## Caenorhabditis elegans CELE_F26E4.4 (DNA-directed RNA polymerase III subunit RPC4)

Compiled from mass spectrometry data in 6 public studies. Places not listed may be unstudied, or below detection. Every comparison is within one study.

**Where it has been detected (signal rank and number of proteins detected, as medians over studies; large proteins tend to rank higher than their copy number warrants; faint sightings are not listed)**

* gonad  rank 1600 of 2700 (1 study)
* whole animal  rank 3900 of 6000 (1 study)
* young adult  rank 3700 of 5400 (1 study)

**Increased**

* day 5 vs day 1 of adulthood, wild type, in whole adult C. elegans worms: 3.4-fold (n=4)
* ncl-1 RNAi vs control RNAi at adult day 2, in whole adult Caenorhabditis elegans worms fed E. coli HT115: 1.5-fold (n=5)
* ncl-1 RNAi vs control RNAi at adult day 12, in whole adult Caenorhabditis elegans worms fed E. coli HT115: 1.5-fold (n=5)

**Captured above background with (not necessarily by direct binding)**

* DAF-16::TurboID pull-down vs control line pull-down, wild-type background, in streptavidin pull-downs of biotinylated proteins from whole Caenorhabditis elegans animals: 21-fold (n=3)
* DAF-16::TurboID pull-down in daf-2(e1370) vs control line pull-down, in streptavidin pull-downs of biotinylated proteins from whole Caenorhabditis elegans animals: 39-fold (n=3)